# cluha, Clustered mitochondria protein homolog in Danio rerio

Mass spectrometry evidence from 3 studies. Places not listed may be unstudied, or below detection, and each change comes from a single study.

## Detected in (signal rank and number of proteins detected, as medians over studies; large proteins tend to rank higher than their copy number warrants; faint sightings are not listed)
- ventricle: #1100 of 5000 (1 study)
- atrium: #1300 of 5300 (1 study)
- larval trunk: #1600 of 6800 (1 study)
- PAC2 cells: #2400 of 6400 (1 study)

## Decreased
- day 14 (stationary phase) vs day 8 (exponential phase), in zebrafish PAC2 embryonic cell line cultured cells: 2.8x (n=4)